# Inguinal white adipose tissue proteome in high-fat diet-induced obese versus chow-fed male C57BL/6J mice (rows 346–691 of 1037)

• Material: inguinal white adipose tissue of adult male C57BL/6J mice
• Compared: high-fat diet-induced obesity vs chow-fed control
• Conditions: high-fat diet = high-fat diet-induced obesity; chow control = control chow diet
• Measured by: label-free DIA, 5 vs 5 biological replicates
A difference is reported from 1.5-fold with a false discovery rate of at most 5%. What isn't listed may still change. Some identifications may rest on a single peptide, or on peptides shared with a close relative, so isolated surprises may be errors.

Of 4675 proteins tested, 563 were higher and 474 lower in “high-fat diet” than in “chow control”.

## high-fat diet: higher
• Nid2, Nidogen-2 [O88322]  2.3-fold
• Thnsl2, Threonine synthase-like 2 [Q80W22]  2.3-fold
• Txn2, Thioredoxin, mitochondrial [P97493]  2.3-fold
• Plscr3, Phospholipid scramblase 3 [Q9JIZ9]  2.3-fold
• Nucb1, Nucleobindin-1 [Q02819]  2.3-fold
• Hbb-bh0/Hbb-bh1, Hemoglobin subunit beta-H0 [P04443]  2.3-fold
• Npc2, NPC intracellular cholesterol transporter 2 [Q9Z0J0]  2.3-fold
• Map1a, Microtubule-associated protein 1A [Q9QYR6]  2.3-fold
• Txndc12, Thioredoxin domain-containing protein 12 [Q9CQU0]  2.3-fold
• Atp5f1d, ATP synthase F(1) complex subunit delta, mitochondrial [Q9D3D9]  2.3-fold
• Prkcsh, Glucosidase 2 subunit beta [O08795]  2.3-fold
• Cd99l2, CD99 antigen-like protein 2 [Q8BIF0]  2.2-fold
• Nefh, Neurofilament heavy polypeptide [P19246]  2.2-fold
• Rad23b, UV excision repair protein RAD23 homolog B [P54728]  2.2-fold
• Pea15, Astrocytic phosphoprotein PEA-15 [Q62048]  2.2-fold
• Cpped1, Serine/threonine-protein phosphatase CPPED1 [Q8BFS6]  2.2-fold
• Sort1, Sortilin [Q6PHU5]  2.2-fold
• Zng1, Zinc-regulated GTPase metalloprotein activator 1 [Q8VEH6]  2.2-fold
• Taf9b/Taf9, Transcription initiation factor TFIID subunit 9B [Q6NZA9]  2.2-fold
• Crk, Adapter molecule crk [Q64010]  2.2-fold
• Aamdc, Mth938 domain-containing protein [Q8R0P4]  2.2-fold
• Loxl1, Lysyl oxidase homolog 1 [P97873]  2.2-fold
• Nexn, Nexilin [Q7TPW1]  2.2-fold
• Ptp4a2/Ptp4a1, Protein tyrosine phosphatase type IVA 2 [O70274]  2.2-fold
• Sh3bgrl, Adapter Sh3bgrl [Q9JJU8]  2.2-fold
• P2rx4, P2X purinoceptor 4 [Q9JJX6]  2.2-fold
• Gnao1, Guanine nucleotide-binding protein G(o) subunit alpha [P18872]  2.2-fold
• Heph, Hephaestin [Q9Z0Z4]  2.2-fold
• Lsm12, Protein LSM12 [Q9D0R8]  2.2-fold
• Tbl1x, F-box-like/WD repeat-containing protein TBL1X [Q9QXE7]  2.2-fold
• Mtus1, Microtubule-associated tumor suppressor 1 homolog [Q5HZI1]  2.2-fold
• Atox1, Copper transport protein ATOX1 [O08997]  2.2-fold
• Glmn, Glomulin [Q8BZM1]  2.2-fold
• Negr1, Neuronal growth regulator 1 [Q80Z24]  2.2-fold
• Akap9, A-kinase anchor protein 9 [Q70FJ1]  2.2-fold
• Tmem167a, Protein kish-A [Q9CR64]  2.2-fold
• Tnks1bp1, 182 kDa tankyrase-1-binding protein [P58871]  2.2-fold
• Synpo2, Synaptopodin-2 [Q91YE8]  2.2-fold
• Rcbtb2, RCC1 and BTB domain-containing protein 2 [Q99LJ7]  2.2-fold
• Afdn, Afadin [Q9QZQ1]  2.2-fold
• Igkv6-17, Immunoglobulin kappa chain variable 6-17 [P01633]  2.2-fold
• Pakap, PALM2-AKAP2 fusion protein [O54931]  2.2-fold
• Golga2, Golgin subfamily A member 2 [Q921M4]  2.2-fold
• Arl2bp, ADP-ribosylation factor-like protein 2-binding protein [Q9D385]  2.2-fold
• Skp1, S-phase kinase-associated protein 1 [Q9WTX5]  2.2-fold
• Ubap2, Ubiquitin-associated protein 2 [Q91VX2]  2.2-fold
• Agfg2, Arf-GAP domain and FG repeat-containing protein 2 [Q80WC7]  2.2-fold
• Oxr1, Oxidation resistance protein 1 [Q4KMM3]  2.2-fold
• Sspn, Sarcospan [Q62147]  2.2-fold
• Timm10, Mitochondrial import inner membrane translocase subunit Tim10 [P62073]  2.2-fold
• Lrrfip2, Leucine-rich repeat flightless-interacting protein 2 [Q91WK0]  2.2-fold
• Psmd10, 26S proteasome non-ATPase regulatory subunit 10 [Q9Z2X2]  2.2-fold
• Gm2a, Ganglioside GM2 activator [Q60648]  2.2-fold
• Ccdc6, Coiled-coil domain-containing protein 6 [D3YZP9]  2.2-fold
• Ube2h, Ubiquitin-conjugating enzyme E2 H [P62257]  2.1-fold
• Nap1l1, Nucleosome assembly protein 1-like 1 [P28656]  2.1-fold
• Abcb6, ATP-binding cassette sub-family B member 6 [Q9DC29]  2.1-fold
• Ppp1r1a, Protein phosphatase 1 regulatory subunit 1A [Q9ERT9]  2.1-fold
• Acyp2, Acylphosphatase-2 [P56375]  2.1-fold
• Il1rap, Interleukin-1 receptor accessory protein [Q61730]  2.1-fold
• Mesd, LRP chaperone MESD [Q9ERE7]  2.1-fold
• Cdh13, Cadherin-13 [Q9WTR5]  2.1-fold
• Calu, Calumenin [O35887]  2.1-fold
• Tmem65, Transmembrane protein 65 [Q4VAE3]  2.1-fold
• Akt1s1, Proline-rich AKT1 substrate 1 [Q9D1F4]  2.1-fold
• Specc1, Cytospin-B [Q5SXY1]  2.1-fold
• Uchl1, Ubiquitin carboxyl-terminal hydrolase isozyme L1 [Q9R0P9]  2.1-fold
• Ghr, Growth hormone receptor [P16882]  2.1-fold
• Cnnm2, Metal transporter CNNM2 [Q3TWN3]  2.1-fold
• Ikbkg, NF-kappa-B essential modulator [O88522]  2.1-fold
• Tbcc, Tubulin-specific chaperone C [Q8VCN9]  2.1-fold
• Sypl1, Synaptophysin-like protein 1 [O09117]  2.1-fold
• Hprt1, Hypoxanthine-guanine phosphoribosyltransferase [P00493]  2.1-fold
• Fdx2, Ferredoxin-2, mitochondrial [Q9CPW2]  2.1-fold
• Prxl2b, Prostamide/prostaglandin F synthase [Q9DB60]  2.1-fold
• Cd93, Complement component C1q receptor [O89103]  2.1-fold
• Hagh, Hydroxyacylglutathione hydrolase, mitochondrial [Q99KB8]  2.1-fold
• Jpt1, Jupiter microtubule associated homolog 1 [P97825]  2.1-fold
• Lpp, Lipoma-preferred partner homolog [Q8BFW7]  2.1-fold
• Stk39, STE20/SPS1-related proline-alanine-rich protein kinase [Q9Z1W9]  2.1-fold
• Cope, Coatomer subunit epsilon [O89079]  2.1-fold
• Dbn1, Drebrin [Q9QXS6]  2.1-fold
• Psmb6, Proteasome subunit beta type-6 [Q60692]  2.1-fold
• Rpe, Ribulose-phosphate 3-epimerase [Q8VEE0]  2.1-fold
• Col4a1, Collagen alpha-1(IV) chain [P02463]  2.1-fold
• Fhl2, Four and a half LIM domains protein 2 [O70433]  2.1-fold
• Rwdd1, RWD domain-containing protein 1 [Q9CQK7]  2.1-fold
• Rtn3, Reticulon-3 [Q9ES97]  2.1-fold
• Tcn2, Transcobalamin-2 [O88968]  2.1-fold
• Clip1, CAP-Gly domain-containing linker protein 1 [Q922J3]  2.1-fold
• Wdr47, WD repeat-containing protein 47 [Q8CGF6]  2.1-fold
• Mycbp2, E3 ubiquitin-protein ligase MYCBP2 [Q7TPH6]  2.1-fold
• Cobll1, Cordon-bleu protein-like 1 [Q3UMF0]  2.1-fold
• Zbtb8os, Protein archease [Q505B7]  2.1-fold
• Inip, SOSS complex subunit C [Q3TXT3]  2-fold
• Tnrc6b, Trinucleotide repeat-containing gene 6B protein [Q8BKI2]  2-fold
• Itfg1, T-cell immunomodulatory protein [Q99KW9]  2-fold
• Fhl3, Four and a half LIM domains protein 3 [Q9R059]  2-fold
• Nsdhl, Sterol-4-alpha-carboxylate 3-dehydrogenase, decarboxylating [Q9R1J0]  2-fold
• Tmem254, Transmembrane protein 254 [P0DN89]  2-fold
• Lpl, Lipoprotein lipase [P11152]  2-fold
• Hspa12a, Heat shock 70 kDa protein 12A [Q8K0U4]  2-fold
• Lims1, LIM and senescent cell antigen-like-containing domain protein 1 [Q99JW4]  2-fold
• Tsc22d3, TSC22 domain family protein 3 [Q9Z2S7]  2-fold
• Jcad, Junctional cadherin 5-associated protein [Q5DTX6]  2-fold
• Hbb-b1, Hemoglobin subunit beta-1 [P02088]  2-fold
• Bola2, BolA-like protein 2 [Q8BGS2]  2-fold
• H2-Q10, H-2 class I histocompatibility antigen, Q10 alpha chain [P01898]  2-fold
• Hmgcs1, Hydroxymethylglutaryl-CoA synthase, cytoplasmic [Q8JZK9]  2-fold
• Csrp2, Cysteine and glycine-rich protein 2 [P97314]  2-fold
• Mindy1, Ubiquitin carboxyl-terminal hydrolase MINDY-1 [Q76LS9]  2-fold
• Dpt, Dermatopontin [Q9QZZ6]  2-fold
• Copz2, Coatomer subunit zeta-2 [Q9JHH9]  2-fold
• Dag1, Dystroglycan 1 [Q62165]  2-fold
• Atxn2, Ataxin-2 [O70305]  2-fold
• Stam2, Signal transducing adapter molecule 2 [O88811]  2-fold
• Rmnd5a, E3 ubiquitin-protein ligase RMND5A [Q80YQ8]  2-fold
• Limch1, LIM and calponin homology domains-containing protein 1 [Q3UH68]  2-fold
• Mrc2, C-type mannose receptor 2 [Q64449]  2-fold
• Luzp1, Leucine zipper protein 1 [Q8R4U7]  2-fold
• Rabggtb, Geranylgeranyl transferase type-2 subunit beta [P53612]  2-fold
• Tmem182, Transmembrane protein 182 [B2RVY9]  2-fold
• Ifnar2, Interferon alpha/beta receptor 2 [O35664]  2-fold
• Ift22, Intraflagellar transport protein 22 homolog [Q9DAI2]  2-fold
• Palld, Palladin [Q9ET54]  2-fold
• Tbc1d10b, TBC1 domain family member 10B [Q8BHL3]  2-fold
• Cstf2t, Cleavage stimulation factor subunit 2 tau variant [Q8C7E9]  2-fold
• Rragc, Ras-related GTP-binding protein C [Q99K70]  2-fold
• Nipsnap3b, Protein NipSnap homolog 3B [Q9CQE1]  2-fold
• Plbd2, Putative phospholipase B-like 2 [Q3TCN2]  2-fold
• Txnrd3, Thioredoxin reductase 3 [Q99MD6]  2-fold
• Pbdc1, Protein PBDC1 [Q9D0B6]  2-fold
• Q91V76, Ester hydrolase C11orf54 homolog  2-fold
• Saal1, Protein SAAL1 [Q9D2C2]  2-fold
• Bola1, BolA-like protein 1 [Q9D8S9]  2-fold
• Isca2, Iron-sulfur cluster assembly 2 homolog, mitochondrial [Q9DCB8]  2-fold
• Eln, Elastin [P54320]  2-fold
• Glb1l2, Beta-galactosidase-1-like protein 2 [Q3UPY5]  2-fold
• Eef1d, Elongation factor 1-delta [P57776]  2-fold
• Ppp1r2, Protein phosphatase inhibitor 2 [Q9DCL8]  2-fold
• Carhsp1, Calcium-regulated heat stable protein 1 [Q9CR86]  2-fold
• Adi1, Acireductone dioxygenase [Q99JT9]  2-fold
• Prnp, Major prion protein [P04925]  2-fold
• Ttr, Transthyretin [P07309]  1.9-fold
• Ppcdc, Phosphopantothenoylcysteine decarboxylase [Q8BZB2]  1.9-fold
• Sgce, Epsilon-sarcoglycan [O70258]  1.9-fold
• Rabep2, Rab GTPase-binding effector protein 2 [Q91WG2]  1.9-fold
• Rnh1, Ribonuclease inhibitor [Q91VI7]  1.9-fold
• Epdr1, Mammalian ependymin-related protein 1 [Q99M71]  1.9-fold
• Cttn, Src substrate cortactin [Q60598]  1.9-fold
• Clu, Clusterin [Q06890]  1.9-fold
• Zpr1, Zinc finger protein ZPR1 [Q62384]  1.9-fold
• Flot2, Flotillin-2 [Q60634]  1.9-fold
• Art3, Ecto-ADP-ribosyltransferase 3 [Q8R2G4]  1.9-fold
• Ccdc69, Coiled-coil domain-containing protein 69 [Q3TCJ8]  1.9-fold
• Itgav, Integrin alpha-V [P43406]  1.9-fold
• Hint1, Adenosine 5'-monophosphoramidase HINT1 [P70349]  1.9-fold
• Podxl, Podocalyxin [Q9R0M4]  1.9-fold
• Lmcd1, LIM and cysteine-rich domains protein 1 [Q8VEE1]  1.9-fold
• Eipr1, EARP and GARP complex-interacting protein 1 [Q8K0G5]  1.9-fold
• Ubac1, Ubiquitin-associated domain-containing protein 1 [Q8VDI7]  1.9-fold
• Otub1, Ubiquitin thioesterase OTUB1 [Q7TQI3]  1.9-fold
• Scrn1, Secernin-1 [Q9CZC8]  1.9-fold
• Rhob, Rho-related GTP-binding protein RhoB [P62746]  1.9-fold
• Psma5, Proteasome subunit alpha type-5 [Q9Z2U1]  1.9-fold
• Uri1, Unconventional prefoldin RPB5 interactor [Q3TLD5]  1.9-fold
• Map1b, Microtubule-associated protein 1B [P14873]  1.9-fold
• Epn1, Epsin-1 [Q80VP1]  1.9-fold
• C4bpa, C4b-binding protein [P08607]  1.9-fold
• Eif3i, Eukaryotic translation initiation factor 3 subunit I [Q9QZD9]  1.9-fold
• Tax1bp1, Tax1-binding protein 1 homolog [Q3UKC1]  1.9-fold
• Plaat3, Phospholipase A and acyltransferase 3 [Q8R3U1]  1.9-fold
• Pgghg, Protein-glucosylgalactosylhydroxylysine glucosidase [Q8BP56]  1.9-fold

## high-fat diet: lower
• Papss1, Bifunctional 3'-phosphoadenosine 5'-phosphosulfate synthase 1 [Q60967]  2.1-fold
• Dcps, m7GpppX diphosphatase [Q9DAR7]  2.1-fold
• Rps3a, Small ribosomal subunit protein eS1 [P97351]  2.1-fold
• Pitpnm1, Membrane-associated phosphatidylinositol transfer protein 1 [O35954]  2.1-fold
• Gar1, H/ACA ribonucleoprotein complex subunit 1 [Q9CY66]  2.1-fold
• Tap2, Antigen peptide transporter 2 [P36371]  2.1-fold
• Pyhin1, Pyrin and HIN domain-containing protein 1 [Q8BV49]  2.1-fold
• Fau, Ubiquitin-like FUBI-ribosomal protein eS30 fusion protein [P62862]  2.1-fold
• H4c1, Histone H4 [P62806]  2.1-fold
• Ncf4, Neutrophil cytosol factor 4 [P97369]  2.1-fold
• Mybbp1a, Myb-binding protein 1A [Q7TPV4]  2.1-fold
• Capg, Macrophage-capping protein [P24452]  2.1-fold
• Aldh4a1, Delta-1-pyrroline-5-carboxylate dehydrogenase, mitochondrial [Q8CHT0]  2.1-fold
• Lrrc8c, Volume-regulated anion channel subunit LRRC8C [Q8R502]  2-fold
• Fh, Fumarate hydratase, mitochondrial [P97807]  2-fold
• Baz1b, Tyrosine-protein kinase BAZ1B [Q9Z277]  2-fold
• Fbl, rRNA 2'-O-methyltransferase fibrillarin [P35550]  2-fold
• H2ac4/H2ac6/H2ac7/…, Histone H2A type 1-B [C0HKE1]  2-fold
• Pdk2, [Pyruvate dehydrogenase (acetyl-transferring)] kinase isozyme 2, mitochondrial [Q9JK42]  2-fold
• Fermt3, Fermitin family homolog 3 [Q8K1B8]  2-fold
• Btf3, Transcription factor BTF3 [Q64152]  2-fold
• Aprt, Adenine phosphoribosyltransferase [P08030]  2-fold
• Plin3, Perilipin-3 [Q9DBG5]  2-fold
• Dek, Protein DEK [Q7TNV0]  2-fold
• Acot2, Acyl-coenzyme A thioesterase 2, mitochondrial [Q9QYR9]  2-fold
• Rnase4, Ribonuclease 4 [Q9JJH1]  2-fold
• Aifm1, Apoptosis-inducing factor 1, mitochondrial [Q9Z0X1]  2-fold
• Actr2, Actin-related protein 2 [P61161]  2-fold
• Psmb8, Proteasome subunit beta type-8 [P28063]  2-fold
• Ppox, Protoporphyrinogen oxidase [P51175]  2-fold
• Dld, Dihydrolipoyl dehydrogenase, mitochondrial [O08749]  2-fold
• Grhpr, Glyoxylate reductase/hydroxypyruvate reductase [Q91Z53]  2-fold
• Pdcd4, Programmed cell death protein 4 [Q61823]  2-fold
• Ugdh, UDP-glucose 6-dehydrogenase [O70475]  2-fold
• Uqcrc2, Cytochrome b-c1 complex subunit 2, mitochondrial [Q9DB77]  2-fold
• Ptgr3, Prostaglandin reductase-3 [Q8BGC4]  2-fold
• Lcp2, Lymphocyte cytosolic protein 2 [Q60787]  2-fold
• Wdfy4, WD repeat- and FYVE domain-containing protein 4 [E9Q2M9]  2-fold
• Itgb2, Integrin beta-2 [P11835]  2-fold
• Itgam, Integrin alpha-M [P05555]  2-fold
• Hdgfl2, Hepatoma-derived growth factor-related protein 2 [Q3UMU9]  2-fold
• P01851, T-cell receptor beta-2 chain C region  2-fold
• Rsl1d1, Ribosomal L1 domain-containing protein 1 [Q8BVY0]  2-fold
• Trnt1, CCA tRNA nucleotidyltransferase 1, mitochondrial [Q8K1J6]  2-fold
• Eif4a2, Eukaryotic initiation factor 4A-II [P10630]  2-fold
• Nup88, Nuclear pore complex protein Nup88 [Q8CEC0]  2-fold
• Rack1, Small ribosomal subunit protein RACK1 [P68040]  1.9-fold
• Nckap1l, Nck-associated protein 1-like [Q8K1X4]  1.9-fold
• Gpx3, Glutathione peroxidase 3 [P46412]  1.9-fold
• Rpl38, Large ribosomal subunit protein eL38 [Q9JJI8]  1.9-fold
• Gimap9, GTPase IMAP family member 9 [G3X987]  1.9-fold
• Ap1m1, AP-1 complex subunit mu-1 [P35585]  1.9-fold
• Grap2, GRB2-related adaptor protein 2 [O89100]  1.9-fold
• Nme1, Nucleoside diphosphate kinase A [P15532]  1.9-fold
• Fyn, Tyrosine-protein kinase Fyn [P39688]  1.9-fold
• Chdh, Choline dehydrogenase, mitochondrial [Q8BJ64]  1.9-fold
• Hk1, Hexokinase-1 [P17710]  1.9-fold
• C8a, Complement component C8 alpha chain [Q8K182]  1.9-fold
• Tap1, Antigen peptide transporter 1 [P21958]  1.9-fold
• Acot9, Acyl-coenzyme A thioesterase 9, mitochondrial [Q9R0X4]  1.9-fold
• Asns, Asparagine synthetase [glutamine-hydrolyzing] [Q61024]  1.9-fold
• Hibch, 3-hydroxyisobutyryl-CoA hydrolase, mitochondrial [Q8QZS1]  1.9-fold
• Psmb10, Proteasome subunit beta type-10 [O35955]  1.9-fold
• Pgap1, GPI inositol-deacylase [Q3UUQ7]  1.9-fold
• Top2b, DNA topoisomerase 2-beta [Q64511]  1.9-fold
• Acp6, Lysophosphatidic acid phosphatase type 6 [Q8BP40]  1.9-fold
• Pym1, Partner of Y14 and mago [Q8CHP5]  1.9-fold
• Septin1, Septin-1 [P42209]  1.9-fold
• Fasn, Fatty acid synthase [P19096]  1.9-fold
• Me1, NADP-dependent malic enzyme [P06801]  1.9-fold
• Xab2, Pre-mRNA-splicing factor SYF1 [Q9DCD2]  1.9-fold
• Sfxn1, Sideroflexin-1 [Q99JR1]  1.9-fold
• Ezr, Ezrin [P26040]  1.9-fold
• Naga, Alpha-N-acetylgalactosaminidase [Q9QWR8]  1.9-fold
• Hdgfl3, Hepatoma-derived growth factor-related protein 3 [Q9JMG7]  1.9-fold
• Man2c1, Alpha-mannosidase 2C1 [Q91W89]  1.9-fold
• C1qa, Complement C1q subcomponent subunit A [P98086]  1.9-fold
• Ephx2, Bifunctional epoxide hydrolase 2 [P34914]  1.9-fold
• Acsf2, Medium-chain acyl-CoA ligase ACSF2, mitochondrial [Q8VCW8]  1.9-fold
• Rpl29, Large ribosomal subunit protein eL29 [P47915]  1.9-fold
• Auh, Methylglutaconyl-CoA hydratase, mitochondrial [Q9JLZ3]  1.9-fold
• Eif4a1, Eukaryotic initiation factor 4A-I [P60843]  1.9-fold
• Gpd1l, Glycerol-3-phosphate dehydrogenase 1-like protein [Q3ULJ0]  1.9-fold
• Hnrnpu, Heterogeneous nuclear ribonucleoprotein U [Q8VEK3]  1.9-fold
• Ndufa5, NADH dehydrogenase [ubiquinone] 1 alpha subcomplex subunit 5 [Q9CPP6]  1.9-fold
• Atp5f1a, ATP synthase F(1) complex subunit alpha, mitochondrial [Q03265]  1.9-fold
• Snx5, Sorting nexin-5 [Q9D8U8]  1.9-fold
• Ap1g2, AP-1 complex subunit gamma-like 2 [O88512]  1.9-fold
• Vps16, Vacuolar protein sorting-associated protein 16 homolog [Q920Q4]  1.9-fold
• Stab1, Stabilin-1 [Q8R4Y4]  1.9-fold
• Naprt, Nicotinate phosphoribosyltransferase [Q8CC86]  1.8-fold
• Actl6a, Actin-like protein 6A [Q9Z2N8]  1.8-fold
• Hars2, Histidine--tRNA ligase, mitochondrial [Q99KK9]  1.8-fold
• Dbt, Lipoamide acyltransferase component of branched-chain alpha-keto acid dehydrogenase complex, mitochondrial [P53395]  1.8-fold
• Arpc5, Actin-related protein 2/3 complex subunit 5 [Q9CPW4]  1.8-fold
• Abce1, ATP-binding cassette sub-family E member 1 [P61222]  1.8-fold
• Glyr1, Cytokine-like nuclear factor N-PAC [Q922P9]  1.8-fold
• Hnrnpll, Heterogeneous nuclear ribonucleoprotein L-like [Q921F4]  1.8-fold
• Gfpt2, Glutamine--fructose-6-phosphate aminotransferase [isomerizing] 2 [Q9Z2Z9]  1.8-fold
• Limd2, LIM domain-containing protein 2 [Q8BGB5]  1.8-fold
• Alox5, Polyunsaturated fatty acid 5-lipoxygenase [P48999]  1.8-fold
• Ube2i, SUMO-conjugating enzyme UBC9 [P63280]  1.8-fold
• Cdkn2aip, CDKN2A-interacting protein [Q8BI72]  1.8-fold
• Grk2, Beta-adrenergic receptor kinase 1 [Q99MK8]  1.8-fold
• Mccc1, Methylcrotonoyl-CoA carboxylase subunit alpha, mitochondrial [Q99MR8]  1.8-fold
• Tkfc, Triokinase/FMN cyclase [Q8VC30]  1.8-fold
• Sf3b3, Splicing factor 3B subunit 3 [Q921M3]  1.8-fold
• Arrb2, Beta-arrestin-2 [Q91YI4]  1.8-fold
• Ahcy, Adenosylhomocysteinase [P50247]  1.8-fold
• Mical1, [F-actin]-monooxygenase MICAL1 [Q8VDP3]  1.8-fold
• Tapbp, Tapasin [Q9R233]  1.8-fold
• Acot13, Acyl-coenzyme A thioesterase 13 [Q9CQR4]  1.8-fold
• Pla2g4a, Cytosolic phospholipase A2 [P47713]  1.8-fold
• Ppid, Peptidyl-prolyl cis-trans isomerase D [Q9CR16]  1.8-fold
• Mtr, Methionine synthase [A6H5Y3]  1.8-fold
• Aco2, Aconitate hydratase, mitochondrial [Q99KI0]  1.8-fold
• Gfm1, Elongation factor G, mitochondrial [Q8K0D5]  1.8-fold
• Cbr3, Carbonyl reductase [NADPH] 3 [Q8K354]  1.8-fold
• Nrm, Nurim [Q8VC65]  1.8-fold
• Atad3a, ATPase family AAA domain-containing protein 3A [Q925I1]  1.8-fold
• Septin9, Septin-9 [Q80UG5]  1.8-fold
• Nampt, Nicotinamide phosphoribosyltransferase [Q99KQ4]  1.8-fold
• Prpf6, Pre-mRNA-processing factor 6 [Q91YR7]  1.8-fold
• Fam98b, Protein FAM98B [Q80VD1]  1.8-fold
• Eno1, Alpha-enolase [P17182]  1.8-fold
• Snx2, Sorting nexin-2 [Q9CWK8]  1.8-fold
• Echdc3, Enoyl-CoA hydratase domain-containing protein 3, mitochondrial [Q9D7J9]  1.8-fold
• Rnpep, Aminopeptidase B [Q8VCT3]  1.8-fold
• Coq6, Ubiquinone biosynthesis monooxygenase COQ6, mitochondrial [Q8R1S0]  1.8-fold
• C1s1, Complement C1s-1 subcomponent [Q8CG14]  1.8-fold
• Tkt, Transketolase [P40142]  1.8-fold
• Niban1, Protein Niban 1 [Q3UW53]  1.8-fold
• Gsdmd, Gasdermin-D [Q9D8T2]  1.8-fold
• Hexb, Beta-hexosaminidase subunit beta [P20060]  1.8-fold
• Csk, Tyrosine-protein kinase CSK [P41241]  1.8-fold
• Vps11, Vacuolar protein sorting-associated protein 11 homolog [Q91W86]  1.8-fold
• Lcp1, Plastin-2 [Q61233]  1.8-fold
• Nsf, Vesicle-fusing ATPase [P46460]  1.8-fold
• Smu1, WD40 repeat-containing protein SMU1 [Q3UKJ7]  1.8-fold
• Tpd52, Tumor protein D52 [Q62393]  1.8-fold
• Gstt2, Glutathione S-transferase theta-2 [Q61133]  1.8-fold
• Cox7a2, Cytochrome c oxidase subunit 7A2, mitochondrial [P48771]  1.8-fold
• Bclaf1, Bcl-2-associated transcription factor 1 [Q8K019]  1.8-fold
• Dhrs4, Dehydrogenase/reductase SDR family member 4 [Q99LB2]  1.8-fold
• Maob, Amine oxidase [flavin-containing] B [Q8BW75]  1.8-fold
• Rigi, Antiviral innate immune response receptor RIG-I [Q6Q899]  1.7-fold
• Timm50, Mitochondrial import inner membrane translocase subunit TIM50 [Q9D880]  1.7-fold
• Cndp2, Cytosolic non-specific dipeptidase [Q9D1A2]  1.7-fold
• Lmf2, Lipase maturation factor 2 [Q8C3X8]  1.7-fold
• Cct3, T-complex protein 1 subunit gamma [P80318]  1.7-fold
• Slc27a1, Long-chain fatty acid transport protein 1 [Q60714]  1.7-fold
• Ddx19a, ATP-dependent RNA helicase DDX19A [Q61655]  1.7-fold
• Slc25a24, Mitochondrial adenyl nucleotide antiporter SLC25A24 [Q8BMD8]  1.7-fold
• Pfas, Phosphoribosylformylglycinamidine synthase [Q5SUR0]  1.7-fold
• Cmpk2, UMP-CMP kinase 2, mitochondrial [Q3U5Q7]  1.7-fold
• Arhgef1, Rho guanine nucleotide exchange factor 1 [Q61210]  1.7-fold
• Plekhf2, Pleckstrin homology domain-containing family F member 2 [Q91WB4]  1.7-fold
• Vps45, Vacuolar protein sorting-associated protein 45 [P97390]  1.7-fold
• Mrpl45, Large ribosomal subunit protein mL45 [Q9D0Q7]  1.7-fold
• Vav1, Proto-oncogene vav [P27870]  1.7-fold
• Sema4a, Semaphorin-4A [Q62178]  1.7-fold
• Pycr3, Pyrroline-5-carboxylate reductase 3 [Q9DCC4]  1.7-fold
• Timm44, Mitochondrial import inner membrane translocase subunit TIM44 [O35857]  1.7-fold
• Snx1, Sorting nexin-1 [Q9WV80]  1.7-fold
• Angptl2, Angiopoietin-related protein 2 [Q9R045]  1.7-fold
• Safb, Scaffold attachment factor B1 [D3YXK2]  1.7-fold
• Srrt, Serrate RNA effector molecule homolog [Q99MR6]  1.7-fold
• Gclm, Glutamate--cysteine ligase regulatory subunit [O09172]  1.7-fold
• Vamp8, Vesicle-associated membrane protein 8 [O70404]  1.7-fold
• Rac2, Ras-related C3 botulinum toxin substrate 2 [Q05144]  1.7-fold
• Cstf3, Cleavage stimulation factor subunit 3 [Q99LI7]  1.7-fold
• Rnmt, mRNA cap guanine-N(7) methyltransferase [Q9D0L8]  1.7-fold
• Ehhadh, Peroxisomal bifunctional enzyme [Q9DBM2]  1.7-fold